== Plasmodium falciparum Aminomethyltransferase, mitochondrial, putative (PF3D7_1365500) [Q8I6T0] ==

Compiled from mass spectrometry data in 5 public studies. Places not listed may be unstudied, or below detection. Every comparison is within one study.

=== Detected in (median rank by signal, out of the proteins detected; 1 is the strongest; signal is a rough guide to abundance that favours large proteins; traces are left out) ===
* asexual blood stage (Plasmodium falciparum with Homo sapiens) | rank 740 of 5900 (1 study)
* cultured cells | rank 710 of 3800 (2 studies, 610 to 800)
* stage V gametocytes | rank 570 of 2300 (1 study)
* cultured cells (Plasmodium falciparum with Homo sapiens) | rank 1600 of 2600 (1 study)
* gametocytes | rank 2400 of 4300 (1 study)